== Caenorhabditis elegans F26D10.9a – Alpha-glucosidase ==

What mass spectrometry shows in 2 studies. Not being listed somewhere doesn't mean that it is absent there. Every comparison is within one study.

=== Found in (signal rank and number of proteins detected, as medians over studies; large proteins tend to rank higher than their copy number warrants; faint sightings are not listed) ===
  L4 larva  rank 1900 of 6000 (1 study)
  whole body  rank 2500 of 5800 (2 studies, 1600 to 3400)

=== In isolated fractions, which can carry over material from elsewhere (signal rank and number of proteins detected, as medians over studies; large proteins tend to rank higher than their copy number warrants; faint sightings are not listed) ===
  L4 larva, mitochondria  rank 1200 of 5900 (1 study)